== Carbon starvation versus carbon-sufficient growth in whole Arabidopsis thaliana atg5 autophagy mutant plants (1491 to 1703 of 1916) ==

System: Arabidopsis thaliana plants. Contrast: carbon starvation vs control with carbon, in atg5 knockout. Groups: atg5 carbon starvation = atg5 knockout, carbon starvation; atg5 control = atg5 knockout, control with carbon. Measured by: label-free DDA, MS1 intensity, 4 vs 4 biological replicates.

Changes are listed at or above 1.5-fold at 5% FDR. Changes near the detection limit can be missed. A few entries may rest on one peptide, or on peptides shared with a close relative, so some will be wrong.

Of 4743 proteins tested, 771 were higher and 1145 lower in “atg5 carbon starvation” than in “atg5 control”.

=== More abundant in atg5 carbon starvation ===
Gene name	Protein	Fold	Same direction in
TOPP8	Serine/threonine-protein phosphatase PP1 isozyme 8	1.5-fold	4/4
RPL27AC	Large ribosomal subunit protein uL15x	1.5-fold	4/4
At3g03980	NADPH-dependent aldehyde reductase-like protein, chloroplastic	1.5-fold	4/4
GSTU17	Glutathione S-transferase U17	1.5-fold	4/4
At3g08780	AT3g08780/F17O14_25	1.5-fold	4/4
PGL1	Probable 6-phosphogluconolactonase 1	1.5-fold	3/3
GER1	GDP-L-fucose synthase 1	1.5-fold	4/4
At5g64030	Probable methyltransferase PMT26	1.5-fold	4/4
PPOX2	Pyridoxine/pyridoxamine 5'-phosphate oxidase 2	1.5-fold	4/4
At1g02020	Nitroreductase family protein	1.5-fold	4/4
RABB1C	Ras-related protein RABB1c	1.5-fold	4/4
At1g26460	Pentatricopeptide repeat-containing protein At1g26460, mitochondrial	1.5-fold	4/4
LAP2	Leucine aminopeptidase 2, chloroplastic	1.5-fold	4/4
AT3G53990.1	Universal stress protein	1.5-fold	4/4
CML27	Probable calcium-binding protein CML27	1.5-fold	4/4
EXL2	Protein EXORDIUM-like 2	1.5-fold	4/4
At1g65220	W2 domain-containing protein	1.5-fold	4/4
At3g61080	Protein-ribulosamine 3-kinase, chloroplastic	1.5-fold	4/4
RGP2	UDP-arabinopyranose mutase 2	1.5-fold	4/4
COX6A	Cytochrome c oxidase subunit 6a, mitochondrial	1.5-fold	4/4
ARP2	Large ribosomal subunit protein uL3y	1.5-fold	4/4
At5g08300	Succinate--CoA ligase [ADP-forming] subunit alpha-1, mitochondrial	1.5-fold	4/4
ABCI20	ABC transporter I family member 20	1.5-fold	4/4
UGT72D1	UDP-glycosyltransferase 72D1	1.5-fold	4/4
BGLU25	Probable inactive beta-glucosidase 25	1.5-fold	4/4
ALAAT1	Alanine aminotransferase 1, mitochondrial	1.5-fold	4/4
CP12-1	Calvin cycle protein CP12-1, chloroplastic	1.5-fold	4/4
BGLU22	Beta-glucosidase 22	1.5-fold	4/4
At5g27410	Branched-chain-amino-acid aminotransferase-like protein 2	1.5-fold	4/4
At5g10830	(thale cress) hypothetical protein	1.5-fold	4/4
VAMP714	Vesicle-associated membrane protein 714	1.5-fold	4/4
At5g14590	Isocitrate dehydrogenase [NADP], chloroplastic/mitochondrial	1.5-fold	4/4
KAT1	3-ketoacyl-CoA thiolase 1, peroxisomal	1.5-fold	4/4
PTEN2A	Phosphatidylinositol 3,4,5-trisphosphate 3-phosphatase and protein-tyrosine-phosphatase PTEN2A	1.5-fold	4/4
ERABP1	Auxin-binding protein 1	1.5-fold	4/4
SPS3	Solanesyl diphosphate synthase 3, chloroplastic/mitochondrial	1.5-fold	4/4
MDH2	Malate dehydrogenase 2, cytoplasmic	1.5-fold	4/4
At1g72880	AT1G72880 protein	1.5-fold	4/4
ILL4	IAA-amino acid hydrolase ILR1-like 4	1.5-fold	4/4
USP	UDP-sugar pyrophosphorylase	1.5-fold	4/4
GH3.17	Indole-3-acetic acid-amido synthetase GH3.17	1.5-fold	4/4
AT3G14900.1	EMBRYO DEFECTIVE 3120	1.5-fold	4/4
At5g22620	Probable 2-carboxy-D-arabinitol-1-phosphatase	1.5-fold	4/4
NAD7	NADH dehydrogenase [ubiquinone] iron-sulfur protein 2	1.5-fold	4/4

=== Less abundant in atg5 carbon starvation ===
Gene	Description	Fold	Same direction in
ENODL8	Early nodulin-like protein 8	2-fold	4/4
Y14	RNA-binding protein Y14	2-fold	4/4
At4g27595	WEB family protein At4g27595, chloroplastic	2-fold	4/4
AMY3	Alpha-amylase 3, chloroplastic	2-fold	4/4
LIS	U4/U6 small nuclear ribonucleoprotein PRP4-like protein	2-fold	4/4
SMD3B	Small nuclear ribonucleoprotein SmD3b	2-fold	4/4
AT3G52660.2		2-fold	4/4
TUBA6	Tubulin alpha-6 chain	2-fold	4/4
CKA1	Casein kinase II subunit alpha-1	2-fold	4/4
HSP21.7	21.7 kDa class VI heat shock protein	2-fold	4/4
GPAT4	Glycerol-3-phosphate 2-O-acyltransferase 4	2-fold	4/4
At2g42320	Uncharacterized protein At2g42320	2-fold	4/4
At3g47630	Phosphatidate cytidylyltransferase, mitochondrial	2-fold	4/4
UGD2	UDP-glucose 6-dehydrogenase 2	2-fold	4/4
At1g14650	Probable splicing factor 3A subunit 1	2-fold	4/4
At3g12010	C18orf8	2-fold	4/4
TUBB1	Tubulin beta-1 chain	2-fold	4/4
At1g15480	Pentatricopeptide repeat-containing protein At1g15480, mitochondrial	2-fold	4/4
At2g19790	AP-4 complex subunit sigma	2-fold	4/4
RGGC	RGG repeats nuclear RNA binding protein C	2-fold	4/4
PECT1	Ethanolamine-phosphate cytidylyltransferase	2-fold	4/4
At1g35420	Carboxymethylenebutenolidase homolog	2-fold	4/4
CALS12	Callose synthase 12	2-fold	4/4
NTF2	Nuclear transport factor 2	2-fold	4/4
At1g27530	Ubiquitin-fold modifier-conjugating enzyme 1	2-fold	4/4
At5g26110	non-specific serine/threonine protein kinase	2-fold	4/4
ISE2	DExH-box ATP-dependent RNA helicase DExH15 chloroplastic	2-fold	4/4
At3g11710	Lysine--tRNA ligase, cytoplasmic	2-fold	4/4
CML49	Probable calcium-binding protein CML49	2-fold	4/4
CRD1	Magnesium-protoporphyrin IX monomethyl ester [oxidative] cyclase, chloroplastic	2-fold	4/4
At2g14880	DM2 domain-containing protein	2-fold	4/4
TRZ3	tRNase Z TRZ3, mitochondrial	2-fold	4/4
At4g00090	AT4g00090/F6N15_8	2-fold	4/4
HEMB1	Delta-aminolevulinic acid dehydratase 1, chloroplastic	2-fold	4/4
EXPA9	Expansin-A9	2-fold	4/4
UGD3	UDP-glucose 6-dehydrogenase 3	2-fold	4/4
MOS11	Protein MODIFIER OF SNC1 11	1.9-fold	4/4
TON2	Probable serine/threonine-protein phosphatase 2A regulatory subunit B'' subunit TON2	1.9-fold	4/4
AT4G30720.1	PIGMENT DEFECTIVE 327	1.9-fold	4/4
At5g07830	Heparanase-like protein 1	1.9-fold	4/4
GSA1	Glutamate-1-semialdehyde 2,1-aminomutase 1, chloroplastic	1.9-fold	4/4
At3g02730	Thioredoxin F1, chloroplastic	1.9-fold	4/4
IPS1	Inositol-3-phosphate synthase isozyme 1	1.9-fold	4/4
At1g04700	PB1 domain-containing protein tyrosine kinase	1.9-fold	4/4
At1g30230	Elongation factor 1-delta 1	1.9-fold	4/4
UBP1B	Oligouridylate-binding protein 1B	1.9-fold	4/4
At5g47570	NADH dehydrogenase [ubiquinone] 1 beta subcomplex subunit 8, mitochondrial	1.9-fold	4/4
At3g07300	Translation initiation factor eIF2B subunit beta	1.9-fold	4/4
ELC	Protein ELC	1.9-fold	4/4
AT1G36390.2	Chloroplast GrpE 2	1.9-fold	4/4
At5g59140	Elongin-C	1.9-fold	4/4
ndhI	NAD(P)H-quinone oxidoreductase subunit I, chloroplastic	1.9-fold	4/4
AK1	Aspartokinase 1, chloroplastic	1.9-fold	4/4
OFUT15	O-fucosyltransferase 15	1.9-fold	4/4
At5g06110	ZUOTIN-RELATED FACTOR 1b, gonidialess A/Zuotin related factor A2, gonidialess A/Zuotin related factor A1	1.9-fold	4/4
At1g26520	CobW C-terminal domain-containing protein	1.9-fold	4/4
At1g76810	Translation initiation factor IF-2 like protein	1.9-fold	4/4
At2g15130	Plant basic secretory protein (BSP) family protein	1.9-fold	4/4
SMD3A	Small nuclear ribonucleoprotein SmD3a	1.9-fold	4/4
At2g30170	Probable protein phosphatase 2C 26	1.9-fold	4/4
METK3	S-adenosylmethionine synthase 3	1.9-fold	4/4
AT5G42150.1		1.9-fold	4/4
PCMP-H18	Pentatricopeptide repeat-containing protein At1g09410, mitochondrial	1.9-fold	4/4
FPGS2	Folylpolyglutamate synthase	1.9-fold	4/4
FD2	Ferredoxin-2, chloroplastic	1.9-fold	4/4
OEP37	Outer envelope pore protein 37, chloroplastic	1.9-fold	4/4
ABCF1	ABC transporter F family member 1	1.9-fold	4/4
EIF(ISO)4G2	Eukaryotic translation initiation factor isoform 4G-2	1.9-fold	4/4
At5g61910	DCD (Development and Cell Death) domain protein	1.9-fold	4/4
At1g10510	embryo defective 2004	1.9-fold	4/4
At4g18440	Adenylosuccinate lyase	1.9-fold	4/4
At1g24610	(thale cress) hypothetical protein	1.9-fold	4/4
At5g35170	Adenylate kinase 5, chloroplastic	1.9-fold	4/4
LTP1	Non-specific lipid-transfer protein 1	1.9-fold	4/4
At2g20280	Zinc finger CCCH domain-containing protein 21	1.9-fold	4/4
PGR5	Protein PROTON GRADIENT REGULATION 5, chloroplastic	1.9-fold	4/4
LFNR1	Ferredoxin--NADP reductase, leaf isozyme 1, chloroplastic	1.9-fold	4/4
At5g01800	Pulmonary surfactant-associated protein B	1.9-fold	4/4
FLK	Flowering locus K homology domain	1.9-fold	4/4
RVE3	Protein REVEILLE 3	1.9-fold	4/4
At5g57460	TPLATE complex muniscin-like	1.9-fold	4/4
KTI1	Kunitz trypsin inhibitor 1	1.9-fold	4/4
At1g30070	Calcyclin-binding protein	1.9-fold	2/2
GWD3	Phosphoglucan, water dikinase, chloroplastic	1.9-fold	4/4
ETG1	Mini-chromosome maintenance complex-binding protein	1.9-fold	4/4
At3g23540	Serine aminopeptidase S33 domain-containing protein	1.9-fold	4/4
psbA	Photosystem II protein D1	1.9-fold	4/4
ATPD	ATP synthase subunit delta, chloroplastic	1.9-fold	4/4
At4g08280	Glutaredoxin-like protein	1.9-fold	4/4
TFCE	Tubulin-folding cofactor E	1.9-fold	4/4
CBSCBS2	SNF1-related protein kinase regulatory subunit gamma-1-like	1.9-fold	4/4
At2g46780	RRM domain-containing protein	1.9-fold	4/4
APS2	ATP sulfurylase 2	1.9-fold	4/4
GC5	Golgin candidate 5	1.9-fold	4/4
FBA1	Fructose-bisphosphate aldolase 1, chloroplastic	1.8-fold	4/4
PAT24	Protein S-acyltransferase 24	1.8-fold	4/4
IQD28	Protein IQ-DOMAIN 28	1.8-fold	3/3
At5g16400	Thioredoxin F2, chloroplastic	1.8-fold	4/4
At1g57720	Probable elongation factor 1-gamma 2	1.8-fold	4/4
UBP1C	Oligouridylate-binding protein 1C	1.8-fold	4/4
At3g45310	Thiol protease aleurain-like	1.8-fold	4/4
AGD5	ADP-ribosylation factor GTPase-activating protein AGD5	1.8-fold	4/4
ABCF3	ABC transporter F family member 3	1.8-fold	4/4
APA1	Aspartic proteinase A1	1.8-fold	4/4
At5g64400	(thale cress) hypothetical protein	1.8-fold	4/4
At4g20440	small nuclear ribonucleoprotein associated protein B	1.8-fold	4/4
UPF1	Regulator of nonsense transcripts 1 homolog	1.8-fold	4/4
IJ	Protein Iojap, chloroplastic	1.8-fold	4/4
PIN1	Peptidyl-prolyl cis-trans isomerase Pin1	1.8-fold	4/4
RAF1.2	Rubisco accumulation factor 1.2, chloroplastic	1.8-fold	4/4
RAF20	RAF-like serine/threonine-protein kinase 20	1.8-fold	4/4
RIN1	RuvB-like protein 1	1.8-fold	4/4
ATJ3	Chaperone protein dnaJ 3	1.8-fold	4/4
Mge2	GrpE protein homolog 2, mitochondrial	1.8-fold	4/4
At3g15360	Thioredoxin M4, chloroplastic	1.8-fold	4/4
RPL18A1	Large ribosomal subunit protein eL20z	1.8-fold	4/4
HCF101	Fe-S cluster assembly factor HCF101, chloroplastic	1.8-fold	4/4
CAT9	Cationic amino acid transporter 9, chloroplastic	1.8-fold	4/4
At5g48220	indole-3-glycerol-phosphate synthase	1.8-fold	4/4
At4g10050	protein phosphatase methylesterase	1.8-fold	4/4
At1g43900	Probable protein phosphatase 2C 11	1.8-fold	4/4
DGR1	Protein DUF642 L-GALACTONO-1,4-LACTONE-RESPONSIVE GENE 1	1.8-fold	4/4
TIM13	Mitochondrial import inner membrane translocase subunit TIM13	1.8-fold	4/4
BXL7	Probable beta-D-xylosidase 7	1.8-fold	4/4
At5g24165	(thale cress) hypothetical protein	1.8-fold	4/4
PSP	Phosphoserine phosphatase, chloroplastic	1.8-fold	4/4
AT5G44020.1		1.8-fold	4/4
PAO5	Probable polyamine oxidase 5	1.8-fold	4/4
APF2	Aspartyl protease family protein 2	1.8-fold	4/4
ALY4	THO complex subunit 4D	1.8-fold	4/4
ASHR2	Histone-lysine N-methyltransferase ASHR2	1.8-fold	4/4
CLPB3	Chaperone protein ClpB3, chloroplastic	1.8-fold	4/4
WPP1	WPP domain-containing protein 1	1.8-fold	4/4
RAF1.1	Rubisco accumulation factor 1.1, chloroplastic	1.8-fold	4/4
ATS3A	Embryo-specific protein ATS3A	1.8-fold	4/4
EPSIN1	Clathrin interactor EPSIN 1	1.8-fold	4/4
DRP2B	Dynamin-2B	1.8-fold	4/4
SSL10	Protein STRICTOSIDINE SYNTHASE-LIKE 10	1.8-fold	4/4
RD19A	Cysteine protease RD19A	1.8-fold	4/4
EIF2B	Eukaryotic translation initiation factor 2 subunit beta	1.8-fold	4/4
FPP7	Filament-like plant protein 7	1.8-fold	4/4
At4g21105	Cytochrome-c oxidase/ electron carrier	1.8-fold	4/4
NRPB2	DNA-directed RNA polymerase II subunit 2	1.8-fold	4/4
At3g11400	eukaryotic translation initiation factor 3G1	1.8-fold	4/4
At1g20370	F14O10.3 protein	1.8-fold	4/4
RPS10A	Small ribosomal subunit protein eS10z	1.8-fold	4/4
TOM9-2	Mitochondrial import receptor subunit TOM9-2	1.8-fold	4/4
ATHX	Thioredoxin X, chloroplastic	1.8-fold	4/4
DJ1F	DJ-1 protein homolog F	1.8-fold	4/4
At2g45300	3-phosphoshikimate 1-carboxyvinyltransferase, chloroplastic	1.8-fold	4/4
At5g03660	Uncharacterized protein	1.8-fold	4/4
ASN3	Asparagine synthetase [glutamine-hydrolyzing] 3	1.8-fold	4/4
At1g66070	Eukaryotic translation initiation factor 3 subunit J	1.8-fold	4/4
rpoB	DNA-directed RNA polymerase subunit beta	1.8-fold	4/4
DEGP8	Protease Do-like 8, chloroplastic	1.8-fold	4/4
CTPA2	Carboxyl-terminal-processing peptidase 2, chloroplastic	1.8-fold	4/4
At1g42960	Carboxyltransferase Interactor1	1.8-fold	4/4
PSRP2	Small ribosomal subunit protein cS22	1.8-fold	4/4
SFR2	Galactolipid galactosyltransferase SFR2, chloroplastic	1.8-fold	4/4
CXE4	Probable carboxylesterase 4, mitochondrial	1.8-fold	4/4
At5g18940	At5g18940	1.8-fold	4/4
DHS2	Phospho-2-dehydro-3-deoxyheptonate aldolase 2, chloroplastic	1.8-fold	4/4
CB5LP	Cytochrome B5-like protein	1.8-fold	4/4
At1g27090	(thale cress) hypothetical protein	1.8-fold	4/4
NFS2	Cysteine desulfurase 1, chloroplastic	1.8-fold	4/4
At1g21630	Arabidopsis thaliana EH domain containing protein 2	1.8-fold	4/4
DRP1C	Phragmoplastin DRP1C	1.7-fold	4/4
At1g60990	Putative transferase At1g60990, chloroplastic	1.7-fold	4/4
MIND1	Septum site-determining protein minD homolog, chloroplastic	1.7-fold	4/4